Homo sapiens B7Z481 (cDNA FLJ54018, highly similar to PDZ and LIM domain protein 5)

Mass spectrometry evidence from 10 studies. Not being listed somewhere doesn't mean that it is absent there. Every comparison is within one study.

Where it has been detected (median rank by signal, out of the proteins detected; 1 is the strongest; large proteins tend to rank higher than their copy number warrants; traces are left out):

* interventricular septum — #330 of 5400 (1 study)
* blood platelets — #1200 of 4100 (1 study)
* gingival fibroblasts (Homo sapiens with Human alphaherpesvirus 1) — #2000 of 5200 (1 study)
* coronary artery smooth muscle cells — #1800 of 3600 (2 studies, 1300 to 2300)
* breast — #3200 of 7300 (1 study)
* EBC-1 cells — #4100 of 7100 (1 study)

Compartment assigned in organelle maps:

* cytosol — HEK293 cells

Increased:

* triple-negative breast tumor vs matched adjacent non-tumor tissue [surgically resected breast tissue from patients with triple-negative breast cancer]: 3.1x (n=9)
* day 12 of hepatogenic differentiation vs day 0 undifferentiated [human induced pluripotent stem cells undergoing hepatogenic differentiation]: 2.5x (n=4)
* day 12 of HC3X differentiation vs day 0 undifferentiated [human induced pluripotent stem cells undergoing hepatogenic differentiation]: 3.5x (n=4)
* day 20 of HC3X differentiation vs day 0 undifferentiated [human induced pluripotent stem cells undergoing hepatogenic differentiation]: 3.2x (n=4)

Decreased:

* HSV-1 infection 36 h vs 0 h [human gingival fibroblasts cultured in vitro]: 1.8x (n=3)
* HSV-1 infection 48 h vs 0 h [human gingival fibroblasts cultured in vitro]: 1.6x (n=3)
* HSV-1 infection 72 h vs 0 h [human gingival fibroblasts cultured in vitro]: 1.7x (n=3)

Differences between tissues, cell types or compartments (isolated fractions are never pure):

* blood vessels vs alveoli [laser-microdissected formalin-fixed paraffin-embedded lung sections from people with idiopathic pulmonary fibrosis]: 4.9x higher (n=3)